**Caenorhabditis elegans Conserved oligomeric Golgi complex subunit 4 (cogc-4)**

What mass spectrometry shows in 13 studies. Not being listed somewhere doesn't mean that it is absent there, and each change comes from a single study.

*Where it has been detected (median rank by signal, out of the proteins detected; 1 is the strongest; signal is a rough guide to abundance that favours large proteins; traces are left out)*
- young adult	#2400 of 5200 (2 studies)
- whole animal	#2400 of 5000 (3 studies, 2300 to 2700)
- larva	#2100 of 3300 (1 study)
- L4 larva	#3100 of 6000 (1 study)
- whole body	#3100 of 5300 (3 studies, 2500 to 3300)
- whole organism	#3000 of 5100 (2 studies, 2700 to 3400)

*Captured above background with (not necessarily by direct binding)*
- antiserum co-immunoprecipitations from lysate of mixed-stage Caenorhabditis elegans worms | Sip1 pull-down vs pre-immune serum control, at 20 °C | 4.1× (n=3)
- antiserum co-immunoprecipitations from lysate of mixed-stage Caenorhabditis elegans worms | Hsp16.2 pull-down vs pre-immune serum control, at 20 °C | 4.8× (n=3)
- TurboID proximity-labelling pull-downs from adult Caenorhabditis elegans | TurboID::NPP-14 pull-down vs TurboID::PIE-1 3'UTR control | 2.9× (n=3)